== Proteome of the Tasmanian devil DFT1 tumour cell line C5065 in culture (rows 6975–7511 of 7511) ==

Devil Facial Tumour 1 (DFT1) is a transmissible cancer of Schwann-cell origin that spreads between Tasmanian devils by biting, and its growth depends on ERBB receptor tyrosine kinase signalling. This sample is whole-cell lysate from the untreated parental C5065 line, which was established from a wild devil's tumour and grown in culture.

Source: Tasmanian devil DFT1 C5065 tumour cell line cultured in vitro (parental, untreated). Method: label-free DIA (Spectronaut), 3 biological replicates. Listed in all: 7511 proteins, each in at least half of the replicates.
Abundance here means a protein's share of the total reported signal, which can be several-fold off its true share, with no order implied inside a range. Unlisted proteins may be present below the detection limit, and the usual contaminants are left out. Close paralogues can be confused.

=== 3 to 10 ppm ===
- Cullin family profile domain-containing protein (A0A7N4PHA9)
- ADP-ribose/CDP-alcohol diphosphatase, manganese dependent (ADPRM)
- A-kinase anchoring protein 7 (AKAP7)
- Calcium-transporting ATPase (ATP2B3)
- Calcium-transporting ATPase (ATP2C1)
- BBX high mobility group box domain containing (BBX)
- Monocyte differentiation antigen CD14 (CD14)
- Chromatin licensing and DNA replication factor 1 (CDT1)
- Centrosomal protein 104 (CEP104)
- Macrophage colony-stimulating factor 1 (CSF1)
- Early growth response 3 (EGR3)
- ERCC excision repair 8, CSA ubiquitin ligase complex subunit (ERCC8)
- Four and a half LIM domains 1 (FHL1)
- Flap endonuclease GEN chromatin organization modifier domain-containing protein (GEN1)
- DNA replication complex GINS protein PSF2 (GINS2)
- Helicase like transcription factor (HLTF)
- Interleukin 34 (IL34)
- Insulin receptor substrate 1 (IRS1)
- ITPRIP like 2 (ITPRIPL2)
- Lipoyltransferase 1 (LIPT1)
- Schwannomin interacting protein 1 C-terminal domain-containing protein (LOC100913944)
- Matrilin 3 (MATN3)
- Maternal embryonic leucine zipper kinase (MELK)
- receptor protein-tyrosine kinase (MET)
- Matrix remodeling associated 5 (MXRA5)
- Myosin heavy chain 11 (MYH11)
- N-acetyltransferase domain-containing protein (NAT9)
- 5-phosphohydroxy-L-lysine phospho-lyase (PHYKPL)
- Pleckstrin homology and RhoGEF domain containing G3 (PLEKHG3)
- Plexin B2 (PLXNB2)
- POC1 centriolar protein A (POC1A)
- Ras association domain family member 4 (RASSF4)
- RCC1 and BTB domain containing protein 2 (RCBTB2)
- Semaphorin 4B (SEMA4B)
- Tafazzin family protein (TAZ)
- Transmembrane p24 trafficking protein 3 (TMED3)
- Ubiquitin carboxyl-terminal hydrolase 16 (USP16)

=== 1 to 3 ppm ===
- Uncharacterized protein (A0A7N4NI03)
- Pleckstrin homology domain containing A4 (A0A7N4NIU6)
- Centrosomal protein 192 (A0A7N4NSZ9)
- RNase NYN domain-containing protein (A0A7N4NTJ2)
- Uncharacterized protein (A0A7N4NZT2)
- tRNA wybutosine-synthesizing protein 3 homolog (A0A7N4P173)
- SMB domain-containing protein (A0A7N4P2E5)
- Ig-like domain-containing protein (A0A7N4PB08)
- Serine-threonine/tyrosine-protein kinase catalytic domain-containing protein (A0A7N4PQK2)
- Protein kinase domain-containing protein (A0A7N4PW48)
- ABC transporter domain-containing protein (ABCA3)
- ATP binding cassette subfamily C member 10 (ABCC10)
- Arf-GAP with coiled-coil, ANK repeat and PH domain-containing protein (ACAP3)
- Actinin alpha 3 (ACTN3)
- Adhesion G-protein coupled receptor G1 (ADGRG1)
- ADNP homeobox 2 (ADNP2)
- Alpha fetoprotein (AFP)
- Aryl hydrocarbon receptor (AHR)
- EF-hand domain-containing protein (AIF1L)
- Adenylate kinase isoenzyme 6 (AK6)
- A-kinase anchoring protein 8 (AKAP8)
- Alpha-1,3/1,6-mannosyltransferase ALG2 (ALG2)
- Alpha-1,3-glucosyltransferase (ALG8)
- Fe2OG dioxygenase domain-containing protein (ALKBH2)
- Angiopoietin like 2 (ANGPTL2)
- RBR-type E3 ubiquitin transferase (ANKIB1)
- Ankyrin repeat domain containing 11 (ANKRD11)
- Ankyrin repeat domain 49 (ANKRD49)
- aldehyde oxidase (AOX1)
- Rho GTPase activating protein 19 (ARHGAP19)
- Rho GTPase-activating protein 26 (ARHGAP26)
- ARID domain-containing protein (ARID5A)
- Ankyrin repeat and SOCS box containing 6 (ASB6)
- Activating transcription factor 6 (ATF6)
- Cysteine protease (ATG4C)
- P-type Cu(+) transporter (ATP7A)
- Phospholipid-transporting ATPase (ATP8B2)
- Ataxin-7-like protein 3 (ATXN7L3)
- Beta-1,4-galactosyltransferase (B4GALT5)
- BTB domain and CNC homolog 1 (BACH1)
- Bromodomain adjacent to zinc finger domain 2A (BAZ2A)
- BCL9 transcription coactivator (BCL9)
- BCL6 corepressor like 1 (BCORL1)
- Brain-derived neurotrophic factor (BDNF)
- Aryl hydrocarbon receptor nuclear translocator like (BMAL1)
- receptor protein serine/threonine kinase (BMPR1A)
- Bromodomain testis associated (BRDT)
- BTB/POZ domain-containing protein 9 (BTBD9)
- Chromosome 19 open reading frame 53 (C19orf53)
- Complement C2 (C2)
- Chromosome 3 open reading frame 38 (C3orf38)
- Glutaredoxin-like protein (C5orf63)
- Chromosome 9 open reading frame 85 (C9orf85)
- Calcineurin-binding protein cabin-1 MEF2-binding domain-containing protein (CABIN1)
- Calcium homeostasis modulator family member 2 (CALHM2)
- Calcium/calmodulin dependent protein kinase kinase 2 (CAMKK2)
- Calpain catalytic domain-containing protein (CAPN7)
- Coiled-coil domain containing 71 (CCDC71)
- Cellular communication network factor 1 (CCN1)
- Cyclin A2 (CCNA2)
- Cyclin C (CCNC)
- Cyclin T2 (CCNT2)
- CD81 molecule (CD81)
- CDC42 effector protein 4 (CDC42EP4)
- Cadherin domain-containing protein (CDH7)
- Cyclin dependent kinase 14 (CDK14)
- Cyclin dependent kinase 8 (CDK8)
- Cyclin dependent kinase inhibitor 1B (CDKN1B)
- BZIP domain-containing protein (CEBPD)
- Cadherin EGF LAG seven-pass G-type receptor 2 (CELSR2)
- Centromere protein I (CENPI)
- Centrosomal protein 78 (CEP78)
- DNA helicase (CHD9)
- Protein Churchill (CHURC1)
- Ciliogenesis associated kinase 1 (CILK1)
- CDGSH iron sulfur domain 3 (CISD3)
- Battenin (CLN3)
- CLN6 transmembrane ER protein (CLN6)
- Clusterin (CLU)
- Connector enhancer of kinase suppressor of Ras 2 (CNKSR2)
- Metal transporter (CNNM2)
- Ceramide-1-phosphate transfer protein (CPTP)
- CREB regulated transcription coactivator 3 (CRTC3)
- Catenin delta 2 (CTNND2)
- Cullin 9 (CUL9)
- CXXC finger protein 5 (CXXC5)
- Dishevelled associated activator of morphogenesis 2 (DAAM2)
- sn-1-specific diacylglycerol lipase (DAGLA)
- Zinc finger protein 76 (DEF6)
- DENN domain containing 3 (DENND3)
- DENN domain containing 5B (DENND5B)
- O-acyltransferase (DGAT1)
- Hedgehog protein (DHH)
- Dehydrogenase/reductase X-linked (DHRSX)
- DEAH-box helicase 32 (putative) (DHX32)
- Dopey N-terminal domain-containing protein (DOP1B)
- Drosha ribonuclease III (DROSHA)
- Dystrobrevin alpha (DTNA)
- tRNA-uridine aminocarboxypropyltransferase (DTWD1)
- Dual specificity phosphatase 22 (DUSP22)
- E2F transcription factor 4 (E2F4)
- E2F associated phosphoprotein (EAPP)
- Epithelial cell transforming 2 (ECT2)
- EGF containing fibulin extracellular matrix protein 1 (EFEMP1)
- Receptor protein-tyrosine kinase (EGFR)
- non-specific serine/threonine protein kinase (EIF2AK4)
- Eukaryotic translation initiation factor 4E family member 2 (EIF4E2)
- Elongation of very long chain fatty acids protein 6 (ELOVL6)
- Essential meiotic structure-specific endonuclease 1 (EME1)
- Elastin microfibril interfacer 1 (EMILIN1)
- L-fuconate dehydratase (ENOSF1)
- RRM domain-containing protein (ENOX2)
- SMB domain-containing protein (ENPP2)
- Ectonucleoside triphosphate diphosphohydrolase 7 (ENTPD7)
- Endosome-associated-trafficking regulator 1 (ENTR1)
- Erythrocyte membrane protein band 4.1 like 5 (EPB41L5)
- receptor protein-tyrosine kinase (EPHB3)
- Ess-2 splicing factor homolog (ESS2)
- ETS proto-oncogene 1, transcription factor (ETS1)
- Ecotropic viral integration site 5 (EVI5)
- Coagulation factor X (F10)
- Prothrombin (F2)
- Family with sequence similarity 107 member A (FAM107A)
- FAM20 C-terminal domain-containing protein (FAM20C)
- Family with sequence similarity 83 member D (FAM83D)
- Family with sequence similarity 83 member H (FAM83H)
- Fibrillin 1 (FBN1)
- F-box protein 21 (FBXO21)
- F-box protein 31 (FBXO31)
- Formin homology 2 domain containing 3 (FHOD3)
- FIG4 phosphoinositide 5-phosphatase (FIG4)
- Fidgetin-like protein 1 (FIGNL1)
- peptidylprolyl isomerase (FKBP14)
- peptidylprolyl isomerase (FKBP1B)
- Fukutin (FKTN)
- Vascular endothelial growth factor receptor 3 (FLT4)
- Fibronectin type III domain containing 1 (FNDC1)
- Forkhead box F1 (FOXF1)
- FRY microtubule binding protein (FRY)
- Cadherin domain-containing protein (G3W2F2)
- DH domain-containing protein (G3WHM9)
- Polypeptide N-acetylgalactosaminyltransferase (GALNT14)
- Polypeptide N-acetylgalactosaminyltransferase (GALNT16)
- Polypeptide N-acetylgalactosaminyltransferase (GALNT17)
- Sulfhydryl oxidase (GFER)
- Glutaredoxin 2 (GLRX2)
- Geminin DNA replication inhibitor (GMNN)
- Golgin A1 (GOLGA1)
- GPALPP motifs-containing protein 1 (GPALPP1)
- G patch domain-containing protein 11 (GPATCH11)
- Glypican 6 (GPC6)
- Glutamate receptor (GRIK2)
- General transcription factor IIIA (GTF3A)
- guanylate cyclase (GUCY1B1)
- Heparin binding EGF like growth factor (HBEGF)
- HECT-type E3 ubiquitin transferase (HECW2)
- DNA helicase B (HELB)
- HECT and RLD domain containing E3 ubiquitin protein ligase family member 1 (HERC1)
- HECT and RLD domain containing E3 ubiquitin protein ligase 3 (HERC3)
- Homocysteine inducible ER protein with ubiquitin like domain 1 (HERPUD1)
- Hypoxia inducible factor 1 subunit alpha inhibitor (HIF1AN)
- High mobility group AT-hook 1 (HMGA1)
- 3-hydroxy-3-methylglutaryl coenzyme A reductase (HMGCR)
- Homer scaffold protein 3 (HOMER3)
- 4-hydroxyphenylpyruvate dioxygenase (HPDL)
- HPS1 biogenesis of lysosomal organelles complex 3 subunit 1 (HPS1)
- HtrA serine peptidase 1 (HTRA1)
- Little elongation complex subunit 1 (ICE1)
- Interactor of little elongation complex ELL subunit 2 (ICE2)
- Intraflagellar transport 43 (IFT43)
- SEFIR domain-containing protein (IL17RA)
- Protein IMPACT (IMPACT)
- Inhibitor of growth protein (ING1)
- Interleukin 1 receptor associated kinase 1 (IRAK1)
- Integrin subunit alpha 11 (ITGA11)
- Integrin subunit alpha 2 (ITGA2)
- Inter-alpha-trypsin inhibitor heavy chain 2 (ITIH2)
- ITPRIP like 1 (ITPRIPL1)
- Uncharacterized protein (KANK1)
- KANL3/Tex30 alpha/beta hydrolase-like domain-containing protein (KANSL3)
- histone acetyltransferase (KAT2A)
- Potassium calcium-activated channel subfamily N member 4 (KCNN4)
- BTB domain-containing protein (KCTD7)
- [histone H3]-trimethyl-L-lysine(27) demethylase (KDM6B)
- Tankyrase 1-binding protein C-terminal domain-containing protein (KIAA1671)
- Kinesin family member 16B (KIF16B)
- Kinesin-like protein (KIF5C)
- Kinesin-like protein (KIFC3)
- Kelch like family member 24 (KLHL24)
- Kelch like family member 5 (KLHL5)
- KRIT1 ankyrin repeat containing (KRIT1)
- Lethal(3)malignant brain tumor-like protein 2 (L3MBTL2)
- Laccase domain containing 1 (LACC1)
- L antigen family member 3 (LAGE3)
- Lin-54 DREAM MuvB core complex component (LIN54)
- LIM and cysteine rich domains 1 (LMCD1)
- RNA helicase (LOC100914020)
- AIG1-type G domain-containing protein (LOC100915272)
- Zinc finger protein 420-like (LOC100919053)
- Zinc finger protein 420-like (LOC100920026)
- Uncharacterized protein (LOC100920151)
- Uncharacterized protein (LOC100920600)
- Methyl-CpG binding domain protein 1 (LOC100923299)
- Olfactory receptor (LOC100925589)
- C2H2-type domain-containing protein (LOC100925857)
- Cytochrome P450 family 2 subfamily F member 1 (LOC100925961)
- Grh/CP2 DB domain-containing protein (LOC100928819)
- Uncharacterized protein (LOC100929268)
- cAMP-dependent protein kinase (LOC100929360)
- NADP-retinol dehydrogenase (LOC100934407)
- Serpin domain-containing protein (LOC105749295)
- C2H2-type domain-containing protein (LOC105749457)
- Sushi domain-containing protein (LOC105750613)
- Uncharacterized protein (LOC116419472)
- Leucine-rich repeat-containing protein 14 (LOC116420719)
- Uncharacterized protein (LOC116422027)
- Ligand dependent nuclear receptor interacting factor 1 (LRIF1)
- Leucine rich repeats and immunoglobulin like domains 2 (LRIG2)
- LDL receptor related protein 10 (LRP10)
- LDL receptor related protein 2 (LRP2)
- Low-density lipoprotein receptor-related protein (LRP6)
- Leucine rich repeat containing 28 (LRRC28)
- Leucine rich repeat containing 58 (LRRC58)
- Leucine rich repeat containing 75A (LRRC75A)
- Leucine rich repeat containing 8 VRAC subunit B (LRRC8B)
- LSM10, U7 small nuclear RNA associated (LSM10)
- LysM domain containing 2 (LYSMD2)
- MALT1 paracaspase (MALT1)
- MAM domain containing 2 (MAMDC2)
- Microtubule associated protein 1B (MAP1B)
- Mitogen-activated protein kinase binding protein 1 (MAPKBP1)
- Microspherule protein 1 (MCRS1)
- MAM domain containing glycosylphosphatidylinositol anchor 2 (MDGA2)
- Nuclear protein MDM1 (MDM1)
- TLDc domain-containing protein (MEAK7)
- Methyltransferase like 18 (METTL18)
- tRNA N(3)-methylcytidine methyltransferase (METTL8)
- Mex-3 RNA binding family member A (MEX3A)
- alpha-1,6-mannosyl-glycoprotein 6-beta-N-acetylglucosaminyltransferase (MGAT5)
- Mitochondrial calcium uptake family member 3 (MICU3)
- RING-type E3 ubiquitin transferase (MID2)
- Mitoguardin 1 (MIGA1)
- Melanocyte inducing transcription factor (MITF)
- Peptidase metallopeptidase domain-containing protein (MMP11)
- Matrix metallopeptidase 19 (MMP19)
- Protein MMS22-like (MMS22L)
- MOB kinase activator 3C (MOB3C)
- Mitochondrial ribosomal protein L32 (MRPL32)
- Mitochondrial ribosomal protein L57 (MRPL57)
- Myb/SANT DNA binding domain containing 2 (MSANTD2)
- PHD-type domain-containing protein (MTF2)
- Myotubularin related protein 12 (MTMR12)
- MYB proto-oncogene like 2 (MYBL2)
- Myeloid differentiation primary response protein MyD88 (MYD88)
- NEDD4 binding protein 2 (N4BP2)
- NEDD4 binding protein 2 like 2 (N4BP2L2)
- Glutamine-dependent NAD(+) synthetase (NADSYN1)
- Neurobeachin like 1 (NBEAL1)
- NADH-ubiquinone oxidoreductase chain 5 (ND5)
- [heparan sulfate]-glucosamine N-sulfotransferase (NDST2)
- NADH:ubiquinone oxidoreductase subunit B8 (NDUFB8)
- NIMA related kinase 10 (NEK10)
- Nucleolus and neural progenitor protein-like N-terminal domain-containing protein (NEPRO)
- N-acetylneuraminate pyruvate lyase (NPL)
- Nuclear receptor subfamily 2 group C member 1 (NR2C1)
- Neuropilin (NRP2)
- Nuclear receptor binding SET domain protein 1 (NSD1)
- NOP2/Sun RNA methyltransferase 6 (NSUN6)
- N-terminal asparagine amidase (NTAN1)
- Kinetochore protein Nuf2 N-terminal domain-containing protein (NUF2)
- ORC ubiquitin ligase 1 (OBI1)
- Outer dense fiber of sperm tails 2 like (ODF2L)
- Opioid growth factor receptor like 1 (OGFRL1)
- OMA1 zinc metallopeptidase (OMA1)
- procollagen-proline 3-dioxygenase (P3H3)
- Poly [ADP-ribose] polymerase (PARP16)
- Protein-L-isoaspartate (D-aspartate) O-methyltransferase domain containing 2 (PCMTD2)
- Pecanex-like protein (PCNX3)
- Procollagen C-endopeptidase enhancer 2 (PCOLCE2)
- Phosphodiesterase (PDE4D)
- Decaprenyl diphosphate synthase subunit 1 (PDSS1)
- E3 ubiquitin-protein ligase pellino homolog (PELI1)
- PiggyBac transposable element derived 5 (PGBD5)
- PHD finger protein 1 (PHF1)
- PHD finger protein 21A (PHF21A)
- Phosphorylase b kinase regulatory subunit (PHKA1)
- PRKCA-binding protein (PICK1)
- N-acetylglucosaminylphosphatidylinositol deacetylase (PIGL)
- Phosphatidylinositol-4-phosphate 3-kinase catalytic subunit type 2 beta (PIK3C2B)
- phosphatidylinositol-4,5-bisphosphate 3-kinase (PIK3CB)
- Phosphatidylinositol-4-phosphate 5-kinase type 1 alpha (PIP5K1A)
- Plasminogen activator, urokinase (PLAU)
- Phosphoinositide phospholipase C (PLCE1)
- PH domain-containing protein (PLEKHB2)
- Pleckstrin homology, MyTH4 and FERM domain containing H3 (PLEKHH3)
- Plexin A3 (PLXNA3)
- Pogo transposable element derived with KRAB domain (POGK)
- Dolichyl-phosphate-mannose--protein mannosyltransferase (POMT2)
- Protection of telomeres protein 1 (POT1)
- Pancreatic progenitor cell differentiation and proliferation factor (PPDPF)
- Serine/threonine-protein phosphatase 2A regulatory subunit B'' subunit gamma (PPP2R3C)
- Phosphatidylinositol-3,4,5-trisphosphate dependent Rac exchange factor 2 (PREX2)
- Protein kinase C iota type (PRKCI)
- Peptidyl-tRNA hydrolase 1 homolog (PTRH1)
- Glutamine and serine rich 1 (QSER1)
- Sulfhydryl oxidase (QSOX1)
- RAB30, member RAS oncogene family (RAB30)
- Ral guanine nucleotide dissociation stimulator (RALGDS)
- Retinoic acid receptor alpha (RARA)
- RAS guanyl releasing protein 2 (RASGRP2)
- RCC1 domain containing 1 (RCCD1)
- Ring finger and CHY zinc finger domain containing 1 (RCHY1)
- C2H2-type domain-containing protein (REPIN1)
- C2H2-type domain-containing protein (REST)
- Regulatory factor X5 (RFX5)
- Uncharacterized protein (RHBDD3)
- Inactive rhomboid protein (RHBDF2)
- RING-type domain-containing protein (RLIM)
- Regulator of microtubule dynamics 2 (RMDN2)
- RING-type domain-containing protein (RNF112)
- RING-type domain-containing protein (RNF130)
- RING-type domain-containing protein (RNF220)
- Ring finger protein 34 (RNF34)
- RPGRIP1 like (RPGRIP1L)
- Runt-related transcription factor (RUNX1)
- RUN and SH3 domain containing 2 (RUSC2)
- RWD domain containing 2B (RWDD2B)
- Protein S100 (S100A1)
- Spalt like transcription factor 1 (SALL1)
- Secretory carrier-associated membrane protein (SCAMP2)
- SAM domain-containing protein (SCML2)
- Signal peptide, CUB domain and EGF like domain containing 3 (SCUBE3)
- SUMO specific peptidase 2 (SENP2)
- Septin (SEPTIN6)
- Serpin family E member 1 (SERPINE1)
- Serpin family F member 1 (SERPINF1)
- SFI1 centrin binding protein (SFI1)
- SH3 domain containing GRB2 like 2, endophilin A1 (SH3GL2)
- SH3 and multiple ankyrin repeat domains 2 (SHANK2)
- SIN3-HDAC complex associated factor (SINHCAF)
- Sirtuin 3 (SIRT3)
- SIX homeobox 3 (SIX3)
- Spindle and kinetochore-associated protein 3 (SKA3)
- Phosphate transporter (SLC20A1)
- Solute carrier family 23 member 2 (SLC23A2)
- Mitochondrial glycine transporter (SLC25A38)
- Mitochondrial glutathione transporter SLC25A39 (SLC25A39)
- Solute carrier family 29 member 1 (Augustine blood group) (SLC29A1)
- Solute carrier family 35 member D1 (SLC35D1)
- Solute carrier family 35 member E2B (SLC35E2B)
- Solute carrier family 39 member 11 (SLC39A11)
- Solute carrier family 39 member 13 (SLC39A13)
- Solute carrier family 39 member 14 (SLC39A14)
- Zinc transporter ZIP9 (SLC39A9)
- Solute carrier family 5 member 3 (SLC5A3)
- Sodium/hydrogen exchanger (SLC9A9)
- SLIT and NTRK like family member 2 (SLITRK2)
- SET and MYND domain-containing protein 4 (SMYD4)
- Snurportin-1 (SNUPN)
- Sorting nexin 13 (SNX13)
- Sorting nexin family member 30 (SNX30)
- Superoxide dismutase (SOD3)
- Sortilin related VPS10 domain containing receptor 2 (SORCS2)
- SRC kinase signaling inhibitor 1 (SRCIN1)
- protein-serine/threonine phosphatase (SSH2)
- START domain-containing protein (STARD4)
- Serine/threonine kinase 16 (STK16)
- Syntaxin 11 (STX11)
- SPT20 homolog, SAGA complex component (SUPT20H)
- Synapse defective Rho GTPase homolog 1 (SYDE1)
- Syncoilin, intermediate filament protein (SYNC)
- C2 domain-containing protein (SYT11)
- Transcription initiation factor TFIID subunit 8 (TAF8)
- TAP binding protein (TAPBP)
- TBC1 domain family member 32 (TBC1D32)
- LisH domain-containing protein (TBL1X)
- Transcription factor 3 (TCF3)
- Tectonic domain-containing protein (TCTN3)
- Testis development related protein (TDRP)
- Telomeric repeat-binding factor (TERF1)
- tRNA (32-2'-O)-methyltransferase regulator THADA (THADA)
- THAP domain containing 12 (THAP12)
- TIMP metallopeptidase inhibitor 2 (TIMP2)
- Tousled like kinase 1 (TLK1)
- Transmembrane and coiled-coil domains 3 (TMCO3)
- Transmembrane and coiled-coil domains 4 (TMCO4)
- Transmembrane and coiled-coil domains 6 (TMCO6)
- Transmembrane protein 132A (TMEM132A)
- Transmembrane protein 192 (TMEM192)
- Transmembrane protein 208 (TMEM208)
- Transmembrane protein 94 (TMEM94)
- TNF receptor superfamily member 21 (TNFRSF21)
- Translocase of outer mitochondrial membrane 40 like (TOMM40L)
- Cellular tumor antigen p53 (TP53)
- Tubulin polyglutamylase complex subunit 1 (TPGS1)
- TNF receptor associated factor 7 (TRAF7)
- Transcriptional repressor GATA binding 1 (TRPS1)
- Tetratricopeptide repeat domain 14 (TTC14)
- Taxilin gamma (TXLNG)
- Thioredoxin domain containing 11 (TXNDC11)
- Thioredoxin interacting protein (TXNIP)
- UbiA prenyltransferase domain-containing protein 1 (UBIAD1)
- E3 ubiquitin-protein ligase (UBR2)
- Protein unc-13 homolog A (UNC13A)
- Netrin receptor UNC5 (UNC5B)
- UPF3A regulator of nonsense mediated mRNA decay (UPF3A)
- Ubiquitin specific peptidase 12 (USP12)
- Ubiquitin carboxyl-terminal hydrolase 15 (USP32)
- USP6 N-terminal like (USP6NL)
- Valosin containing protein lysine methyltransferase (VCPKMT)
- Vitamin D3 receptor (VDR)
- Vestigial like family member 4 (VGLL4)
- WW domain binding protein 1 like (WBP1L)
- WDFY family member 4 (WDFY4)
- GATOR complex protein WDR24 (WDR24)
- Uncharacterized protein (WDR6)
- WD repeat domain 62 (WDR62)
- WD repeat domain 73 (WDR73)
- WW and C2 domain containing 2 (WWC2)
- E3 ubiquitin-protein ligase (WWP2)
- Xylulose kinase (XYLB)
- Zinc finger and BTB domain containing 1 (ZBTB1)
- Zinc finger and BTB domain containing 47 (ZBTB47)
- Zinc finger CCCH-type containing 10 (ZC3H10)
- Zinc finger AN1-type containing 5 (ZFAND5)
- Zinc finger homeobox 4 (ZFHX4)
- Zinc finger protein 131 (ZNF131)
- Zinc finger protein 592 (ZNF592)
- Zinc finger protein 629 (ZNF629)
- Zinc finger protein 644 (ZNF644)
- Zinc finger protein 668 (ZNF668)
- Zinc finger protein 746 (ZNF746)
- Zinc finger protein 865 (ZNF865)
- Zinc and ring finger 1 (ZNRF1)
- Zinc and ring finger 2 (ZNRF2)
- Zinc finger and SCAN domain containing 2 (ZSCAN2)
- Zinc finger ZZ-type and EF-hand domain containing 1 (ZZEF1)

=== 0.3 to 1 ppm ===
- C2H2-type domain-containing protein (A0A7N4P0P1)
- Rho-GAP domain-containing protein (ARHGAP40)
- BEN domain containing 3 (BEND3)
- C9orf72-SMCR8 complex subunit (C9orf72)
- Calpain 15 (CAPN15)
- DAGKc domain-containing protein (CERK)
- Carboxypeptidase Z (CPZ)
- Helicase ATP-binding domain-containing protein (DDX11)
- Dynein axonemal heavy chain 11 (DNAH11)
- Follistatin like 3 (FSTL3)
- Pyruvate kinase (G3VC30)
- Uncharacterized protein (G3W738)
- WH2 domain-containing protein (G3WMW3)
- Aldose 1-epimerase (GALM)
- Growth arrest specific 6 (GAS6)
- GLI family zinc finger 3 (GLI3)
- G protein subunit beta 5 (GNB5)
- Gluconokinase (IDNK)
- Inhibitor of growth protein (ING2)
- Katanin regulatory subunit B1 like 1 (KATNBL1)
- LIM domain containing 2 (LIMD2)
- Uncharacterized protein (LOC100915720)
- DUF4203 domain-containing protein (LOC100921186)
- Uncharacterized protein (LOC105749671)
- C2H2-type domain-containing protein (LOC111720302)
- Membrane associated ring-CH-type finger 7 (MARCHF7)
- BHLH domain-containing protein (MLX)
- HECT-type E3 ubiquitin transferase (NEDD4L)
- Period circadian regulator 3 (PER3)
- Phosphotyrosine interaction domain containing 1 (PID1)
- Plakophilin 1 (PKP1)
- Phosphoinositide phospholipase C (PLCD3)
- Protein tyrosine phosphatase receptor type N2 (PTPRN2)
- Rhomboid domain containing 1 (RHBDD1)
- Protein S100-B (S100B)
- Serpin domain-containing protein (SERPINA6)
- SH3 domain and tetratricopeptide repeats 1 (SH3TC1)
- Solute carrier family 35 member E3 (SLC35E3)
- Transporter (SLC6A17)
- Protein sprouty homolog 2 (SPRY2)
- Uncharacterized protein (SS18L1)
- T-box domain-containing protein (TBX3)
- Transmembrane protein 127 (TMEM127)
- Transmembrane protein 61 (TMEM61)
- Protein TOPAZ1 (TOPAZ1)
- Thiosulfate sulfurtransferase like domain containing 2 (TSTD2)
- E3 ubiquitin-protein ligase E3D (UBE3D)
- Uncoupling protein 2 (UCP2)
- non-specific serine/threonine protein kinase (ULK2)
- VLIG-type G domain-containing protein (URGCP)
- Zinc finger protein 219 (ZNF219)
- Zinc finger protein 3 (ZNF3)

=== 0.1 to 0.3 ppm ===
- ADAM metallopeptidase with thrombospondin type 1 motif 2 (ADAMTS2)
- Tower domain-containing protein (BRCA2)
- Bromodomain and WD repeat domain containing 3 (BRWD3)
- Uncharacterized protein (C4H1orf21)
- FYVE, RhoGEF and PH domain containing 3 (FGD3)
- C2H2-type domain-containing protein (LOC100917562)
- Zinc finger protein 420-like (LOC105749456)
- Membrane bound transcription factor peptidase, site 1 (MBTPS1)
- Large ribosomal subunit protein eL29 (RPL29)

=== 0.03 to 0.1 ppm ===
- Uncharacterized protein (LOC116422686)
- Transmembrane protein 19 (TMEM19)